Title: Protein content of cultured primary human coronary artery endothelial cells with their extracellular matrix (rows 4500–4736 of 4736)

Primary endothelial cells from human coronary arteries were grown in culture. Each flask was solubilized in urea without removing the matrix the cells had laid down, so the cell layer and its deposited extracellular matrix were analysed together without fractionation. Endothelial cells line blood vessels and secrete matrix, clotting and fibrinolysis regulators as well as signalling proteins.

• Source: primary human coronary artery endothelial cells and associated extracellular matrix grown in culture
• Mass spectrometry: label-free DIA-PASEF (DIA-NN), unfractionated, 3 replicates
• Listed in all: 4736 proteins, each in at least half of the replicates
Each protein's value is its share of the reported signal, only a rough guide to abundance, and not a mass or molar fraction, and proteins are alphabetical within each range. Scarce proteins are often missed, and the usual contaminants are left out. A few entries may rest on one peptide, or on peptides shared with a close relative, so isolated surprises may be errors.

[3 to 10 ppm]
• AASS – Alpha-aminoadipic semialdehyde synthase, mitochondrial [Q9UDR5]
• ACTR10 – Actin-related protein 10 [Q9NZ32]
• AFTPH – Aftiphilin [Q6ULP2]
• AIRIM – AFG2-interacting ribosome maturation factor [Q9NX04]
• ALKBH8 – tRNA (carboxymethyluridine(34)-5-O)-methyltransferase ALKBH8 [Q96BT7]
• ANGPTL2 – Angiopoietin-related protein 2 [Q9UKU9]
• ANKRD52 – Serine/threonine-protein phosphatase 6 regulatory ankyrin repeat subunit C [Q8NB46]
• AP1S1 – AP-1 complex subunit sigma-1A [P61966]
• ARHGAP21 – Rho GTPase-activating protein 21 [Q5T5U3]
• ARHGEF15 – Rho guanine nucleotide exchange factor 15 [O94989]
• ARHGEF18 – Rho guanine nucleotide exchange factor 18 [Q6ZSZ5]
• ARID1A – AT-rich interactive domain-containing protein 1A [O14497]
• ASB3 – Ankyrin repeat and SOCS box protein 3 [Q9Y575]
• ASB6 – Ankyrin repeat and SOCS box protein 6 [Q9NWX5]
• ATF7 – Cyclic AMP-dependent transcription factor ATF-7 [P17544]
• ATL3 – Atlastin-3 [Q6DD88]
• BCAR3 – Breast cancer anti-estrogen resistance protein 3 [O75815]
• BMP2K – BMP-2-inducible protein kinase [Q9NSY1]
• BMS1 – Ribosome biogenesis protein BMS1 homolog [Q14692]
• BRAT1 – Integrator complex assembly factor BRAT1 [Q6PJG6]
• BRMS1L – Breast cancer metastasis-suppressor 1-like protein [Q5PSV4]
• CAAP1 – Caspase activity and apoptosis inhibitor 1 [Q9H8G2]
• CACTIN – Splicing factor Cactin [Q8WUQ7]
• CBLL1 – E3 ubiquitin-protein ligase Hakai [Q75N03]
• CEP250 – Centrosome-associated protein CEP250 [Q9BV73]
• CHCHD7 – Coiled-coil-helix-coiled-coil-helix domain-containing protein 7 [Q9BUK0]
• CHTOP – Chromatin target of PRMT1 protein [Q9Y3Y2]
• CNOT7 – CCR4-NOT transcription complex subunit 7 [Q9UIV1]
• COG2 – Conserved oligomeric Golgi complex subunit 2 [Q14746]
• COQ5 – 2-methoxy-6-polyprenyl-1,4-benzoquinol methylase, mitochondrial [Q5HYK3]
• CPNE5 – Copine-5 [Q9HCH3]
• CREBBP – CREB-binding protein [Q92793]
• CRTC3 – CREB-regulated transcription coactivator 3 [Q6UUV7]
• CSNK1D – Casein kinase I isoform delta [P48730]
• CXCL1 – Growth-regulated alpha protein [P09341]
• DBNDD1 – Dysbindin domain-containing protein 1 [Q9H9R9]
• DCUN1D5 – DCN1-like protein 5 [Q9BTE7]
• DDX10 – Probable ATP-dependent RNA helicase DDX10 [Q13206]
• DHRS1 – Dehydrogenase/reductase SDR family member 1 [Q96LJ7]
• DHX29 – ATP-dependent RNA helicase DHX29 [Q7Z478]
• DLC1 – Rho GTPase-activating protein 7 [Q96QB1]
• DNAJB12 – DnaJ homolog subfamily B member 12 [Q9NXW2]
• DOCK7 – Dedicator of cytokinesis protein 7 [Q96N67]
• DPF3 – Zinc finger protein DPF3 [Q92784]
• DVL1/DVL1P1 – Segment polarity protein dishevelled homolog DVL-1 [O14640]
• EHBP1 – EH domain-binding protein 1 [Q8NDI1]
• ERVK3-1 – Endogenous retrovirus group K3 member 1 [B3KNS4]
• ESS2 – Splicing factor ESS-2 homolog [Q96DF8]
• FAM98C – Protein FAM98C [Q17RN3]
• FBXL8 – F-box/LRR-repeat protein 8 [Q96CD0]
• FSTL3 – Follistatin-related protein 3 [O95633]
• GAB1 – GRB2-associated-binding protein 1 [Q13480]
• GAB2 – GRB2-associated-binding protein 2 [Q9UQC2]
• GABARAPL1 – Gamma-aminobutyric acid receptor-associated protein-like 1 [Q9H0R8]
• GLUL – Glutamine synthetase [P15104]
• GORAB – RAB6-interacting golgin [Q5T7V8]
• GORASP1 – Golgi reassembly-stacking protein 1 [Q9BQQ3]
• GTF2A2 – Transcription initiation factor IIA subunit 2 [P52657]
• GTF2H5 – General transcription factor IIH subunit 5 [Q6ZYL4]
• GUF1 – Translation factor GUF1, mitochondrial [Q8N442]
• HHEX – Hematopoietically-expressed homeobox protein HHEX [Q03014]
• HOOK2 – Protein Hook homolog 2 [K7EJ65]
• HPS5 – BLOC-2 complex member HPS5 [Q9UPZ3]
• IFIT5 – Interferon-induced protein with tetratricopeptide repeats 5 [Q13325]
• INIP – SOSS complex subunit C [Q9NRY2]
• INO80C – INO80 complex subunit C [Q6PI98]
• INPP5D – Phosphatidylinositol 3,4,5-trisphosphate 5-phosphatase 1 [Q92835]
• INPP5K – Inositol polyphosphate 5-phosphatase K [Q9BT40]
• INTS4 – Integrator complex subunit 4 [Q96HW7]
• ITM2B – Integral membrane protein 2B [Q9Y287]
• IVNS1ABP – Influenza virus NS1A-binding protein [Q9Y6Y0]
• KIAA1549L – UPF0606 protein KIAA1549L [Q6ZVL6]
• KIF21A – Kinesin-like protein KIF21A [Q7Z4S6]
• KLF13 – Krueppel-like factor 13 [Q9Y2Y9]
• KLHL5 – Kelch-like protein 5 [Q96PQ7]
• LBR – Delta(14)-sterol reductase LBR [Q14739]
• LENG8 – Leukocyte receptor cluster member 8 [Q96PV6]
• LIMK1 – LIM domain kinase 1 [P53667]
• LONP2 – Lon protease homolog 2, peroxisomal [Q86WA8]
• LPCAT2 – Lysophosphatidylcholine acyltransferase 2 [Q7L5N7]
• LRRC32 – Transforming growth factor beta activator LRRC32 [Q14392]
• MAD2L1 – Mitotic spindle assembly checkpoint protein MAD2A [Q13257]
• MAN2A1 – Alpha-mannosidase 2 [Q16706]
• MGST1 – Microsomal glutathione S-transferase 1 [P10620]
• MIA2 – Melanoma inhibitory activity protein 2 [Q96PC5]
• MICU2 – Calcium uptake protein 2, mitochondrial [Q8IYU8]
• MRPL2 – Large ribosomal subunit protein uL2m [Q5T653]
• MSANTD2 – Myb/SANT-like DNA-binding domain-containing protein 2 [Q6P1R3]
• MTRR – Methionine synthase reductase [Q9UBK8]
• MVK – Mevalonate kinase [Q03426]
• NAT9 – Alpha/beta-tubulin-N-acetyltransferase 9 [Q9BTE0]
• NDUFA11 – NADH dehydrogenase [ubiquinone] 1 alpha subcomplex subunit 11 [Q86Y39]
• NOC3L – Nucleolar complex protein 3 homolog [Q8WTT2]
• NUDT1 – Oxidized purine nucleoside triphosphate hydrolase [P36639]
• ODF2 – Outer dense fiber protein 2 [Q5BJF6]
• OSGEP – tRNA N6-adenosine threonylcarbamoyltransferase [Q9NPF4]
• PAPOLA – Poly(A) polymerase alpha [P51003]
• PCSK5 – Proprotein convertase subtilisin/kexin type 5 [Q92824]
• PHACTR2 – Phosphatase and actin regulator 2 [O75167]
• PJA2 – E3 ubiquitin-protein ligase Praja-2 [O43164]
• PLAU – Urokinase-type plasminogen activator [P00749]
• PPP2R5D – Serine/threonine-protein phosphatase 2A 56 kDa regulatory subunit delta isoform [Q14738]
• PPP2R5E – Serine/threonine-protein phosphatase 2A 56 kDa regulatory subunit epsilon isoform [Q16537]
• PSMG2 – Proteasome assembly chaperone 2 [Q969U7]
• PTMA – Prothymosin alpha [P06454]
• PTPMT1 – Phosphatidylglycerophosphatase and protein-tyrosine phosphatase 1 [Q8WUK0]
• PVR – Poliovirus receptor [P15151]
• QTRT2 – Queuine tRNA-ribosyltransferase accessory subunit 2 [Q9H974]
• RAB11FIP1 – Rab11 family-interacting protein 1 [Q6WKZ4]
• RAB12 – Ras-related protein Rab-12 [Q6IQ22]
• RAB23 – Ras-related protein Rab-23 [Q9ULC3]
• RASSF2 – Ras association domain-containing protein 2 [P50749]
• RERE – Arginine-glutamic acid dipeptide repeats protein [Q9P2R6]
• RIOX1 – Ribosomal oxygenase 1 [Q9H6W3]
• RLIM – E3 ubiquitin-protein ligase RLIM [Q9NVW2]
• RPP40 – Ribonuclease P protein subunit p40 [O75818]
• RSRC1 – Serine/Arginine-related protein 53 [Q96IZ7]
• SAP18 – Histone deacetylase complex subunit SAP18 [O00422]
• SEPHS2 – Selenide, water dikinase 2 [Q99611]
• SETD1A – Histone-lysine N-methyltransferase SETD1A [O15047]
• SH2B3 – SH2B adapter protein 3 [Q9UQQ2]
• SKA3 – Spindle and kinetochore-associated protein 3 [Q8IX90]
• SLC4A7 – Sodium bicarbonate cotransporter 3 [Q9Y6M7]
• SLIT2 – Slit homolog 2 protein [O94813]
• SLU7 – Pre-mRNA-splicing factor SLU7 [O95391]
• SMARCAD1 – SWI/SNF-related matrix-associated actin-dependent regulator of chromatin subfamily A containing DEAD/H box 1 [Q9H4L7]
• SMN1 – Survival motor neuron protein [Q16637]
• SNX8 – Sorting nexin-8 [Q9Y5X2]
• SRC – Proto-oncogene tyrosine-protein kinase Src [P12931]
• STARD7 – StAR-related lipid transfer protein 7, mitochondrial [Q9NQZ5]
• STK17A – Serine/threonine-protein kinase 17A [Q9UEE5]
• STX16 – Syntaxin-16 [O14662]
• SUFU – Suppressor of fused homolog [Q9UMX1]
• SUPV3L1 – ATP-dependent RNA helicase SUPV3L1, mitochondrial [Q8IYB8]
• SURF4 – Surfeit locus protein 4 [O15260]
• TACC3 – Transforming acidic coiled-coil-containing protein 3 [Q9Y6A5]
• TAF10 – Transcription initiation factor TFIID subunit 10 [Q12962]
• TAMM41 – Phosphatidate cytidylyltransferase, mitochondrial [Q96BW9]
• TAP2/ABCB10/ABCB8 – Antigen peptide transporter 2 [Q03519]
• TDRKH – Tudor and KH domain-containing protein [Q9Y2W6]
• TFPT – TCF3 fusion partner [P0C1Z6]
• TGFBR2 – TGF-beta receptor type-2 [P37173]
• TLK2 – Serine/threonine-protein kinase tousled-like 2 [Q86UE8]
• TMA7 – Translation machinery-associated protein 7 [Q9Y2S6]
• TMTC3 – Protein O-mannosyl-transferase TMTC3 [Q6ZXV5]
• TNRC6B – Trinucleotide repeat-containing gene 6B protein [Q9UPQ9]
• TRAPPC12 – Trafficking protein particle complex subunit 12 [Q8WVT3]
• TRAPPC2/TRAPPC2B – Trafficking protein particle complex subunit 2 [P0DI81]
• TRIM16 – Tripartite motif-containing protein 16 [O95361]
• TRIM38 – E3 ubiquitin-protein ligase TRIM38 [O00635]
• TRMT2A – tRNA (uracil-5-)-methyltransferase homolog A [Q8IZ69]
• TTC33 – Tetratricopeptide repeat protein 33 [Q6PID6]
• TXNL4A – Thioredoxin-like protein 4A [P83876]
• UBE2F – NEDD8-conjugating enzyme UBE2F [Q969M7]
• UBL5 – Ubiquitin-like protein 5 [Q9BZL1]
• UNC119 – Protein unc-119 homolog A [Q13432]
• USP11 – Ubiquitin carboxyl-terminal hydrolase 11 [P51784]
• USP13 – Ubiquitin carboxyl-terminal hydrolase 13 [Q92995]
• VAV2 – Guanine nucleotide exchange factor VAV2 [P52735]
• VPS35L – VPS35 endosomal protein-sorting factor-like [Q7Z3J2]
• VPS53 – Vacuolar protein sorting-associated protein 53 homolog [Q5VIR6]
• WDR54 – WD repeat-containing protein 54 [Q9H977]
• ZKSCAN1 – Zinc finger protein with KRAB and SCAN domains 1 [P17029]
• ZNF281 – Zinc finger protein 281 [Q9Y2X9]
• ZNF629 – Zinc finger protein 629 [Q9UEG4]
• ZNF687 – Zinc finger protein 687 [Q8N1G0]

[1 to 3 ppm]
• AAR2 – Protein AAR2 homolog [Q9Y312]
• ASF1B – Histone chaperone ASF1B [Q9NVP2]
• ATXN7L3 – Ataxin-7-like protein 3 [Q14CW9]
• B9D1 – B9 domain-containing protein 1 [Q9UPM9]
• BAZ1B – Tyrosine-protein kinase BAZ1B [Q9UIG0]
• BOLA3 – BolA-like protein 3 [Q53S33]
• C2orf69 – Mitochondrial protein C2orf69 [Q8N8R5]
• CCNDBP1 – Cyclin-D1-binding protein 1 [O95273]
• CCZ1B/CCZ1 – Vacuolar fusion protein CCZ1 homolog B [P86790]
• CDA – Cytidine deaminase [P32320]
• CDKN2AIP – CDKN2A-interacting protein [Q9NXV6]
• CERCAM – Inactive glycosyltransferase 25 family member 3 [Q5T4B2]
• CHD8 – Chromodomain-helicase-DNA-binding protein 8 [Q9HCK8]
• COMMD7 – COMM domain-containing protein 7 [Q86VX2]
• COQ9 – Ubiquinone biosynthesis protein COQ9, mitochondrial [O75208]
• CPEB4 – Cytoplasmic polyadenylation element-binding protein 4 [Q17RY0]
• CRCP – DNA-directed RNA polymerase III subunit RPC9 [O75575]
• DCP1B – mRNA-decapping enzyme 1B [Q8IZD4]
• DNAJC16 – DnaJ homolog subfamily C member 16 [Q5TDH4]
• E2F3 – Transcription factor E2F3 [O00716]
• EHMT1 – Histone-lysine N-methyltransferase EHMT1 [Q9H9B1]
• FUCA2 – Plasma alpha-L-fucosidase [Q9BTY2]
• GARRE1 – Granule associated Rac and RHOG effector protein 1 [O15063]
• GDPGP1 – GDP-D-glucose phosphorylase 1 [Q6ZNW5]
• GOSR1 – Golgi SNAP receptor complex member 1 [O95249]
• KCTD13 – BTB/POZ domain-containing adapter for CUL3-mediated RhoA degradation protein 1 [Q8WZ19]
• KIRREL1 – Kin of IRRE-like protein 1 [Q96J84]
• LDLRAP1 – Low density lipoprotein receptor adapter protein 1 [Q5SW96]
• LRCH4 – Leucine-rich repeat and calponin homology domain-containing protein 4 [O75427]
• MAF1 – Repressor of RNA polymerase III transcription MAF1 homolog [Q9H063]
• MAGED1 – Melanoma-associated antigen D1 [Q9Y5V3]
• MED11 – Mediator of RNA polymerase II transcription subunit 11 [Q9P086]
• MEX3A – RNA-binding protein MEX3A [A1L020]
• MICOS13 – MICOS complex subunit MIC13 [Q5XKP0]
• MMP9 – Matrix metalloproteinase-9 [P14780]
• MRNIP – MRN complex-interacting protein [Q6NTE8]
• MSRA – Mitochondrial peptide methionine sulfoxide reductase [Q9UJ68]
• MYRIP – Rab effector MyRIP [Q8NFW9]
• NAA80 – N-alpha-acetyltransferase 80 [Q93015]
• NAGPA – N-acetylglucosamine-1-phosphodiester alpha-N-acetylglucosaminidase [Q9UK23]
• NHEJ1 – Non-homologous end-joining factor 1 [Q9H9Q4]
• NHSL1 – NHS-like protein 1 [Q5SYE7]
• NKAP – NF-kappa-B-activating protein [Q8N5F7]
• NRP2 – Neuropilin-2 [O60462]
• OFD1 – Centriole and centriolar satellite protein OFD1 [O75665]
• PCGF5 – Polycomb group RING finger protein 5 [Q86SE9]
• PDE3A – cGMP-inhibited 3',5'-cyclic phosphodiesterase 3A [Q14432]
• PIK3R3 – Phosphatidylinositol 3-kinase regulatory subunit gamma [Q92569]
• PLA2G12A – Group XIIA secretory phospholipase A2 [Q9BZM1]
• PLEKHA6 – Pleckstrin homology domain-containing family A member 6 [Q9Y2H5]
• PNMA1 – Paraneoplastic antigen Ma1 [Q8ND90]
• POLR2D – DNA-directed RNA polymerase II subunit RPB4 [O15514]
• POLR2J – DNA-directed RNA polymerase II subunit RPB11-a [P52435]
• PPP1R11 – E3 ubiquitin-protein ligase PPP1R11 [O60927]
• RALGPS2 – Ras-specific guanine nucleotide-releasing factor RalGPS2 [Q86X27]
• RFXANK – DNA-binding protein RFXANK [O14593]
• RPAIN – RPA-interacting protein [Q86UA6]
• RYBP – RING1 and YY1-binding protein [Q8N488]
• SIK2 – Serine/threonine-protein kinase SIK2 [Q9H0K1]
• SMG9 – Nonsense-mediated mRNA decay factor SMG9 [Q9H0W8]
• SNRNP35 – U11/U12 small nuclear ribonucleoprotein 35 kDa protein [Q16560]
• SULF2 – Extracellular sulfatase Sulf-2 [Q8IWU5]
• TAF13 – Transcription initiation factor TFIID subunit 13 [Q15543]
• TFDP2 – Transcription factor Dp-2 [Q14188]
• UNC13B – Protein unc-13 homolog B [A0A1B0GVW8]
• UNK – RING finger protein unkempt homolog [Q9C0B0]
• VGLL4 – Transcription cofactor vestigial-like protein 4 [Q14135]
• YAE1 – Protein YAE1 homolog [Q9NRH1]
• ZEB1 – Zinc finger E-box-binding homeobox 1 [P37275]
• ZNF618 – Zinc finger protein 618 [Q5T7W0]
• ZWINT – Outer kinetochore KNL1 complex subunit ZWINT [O95229]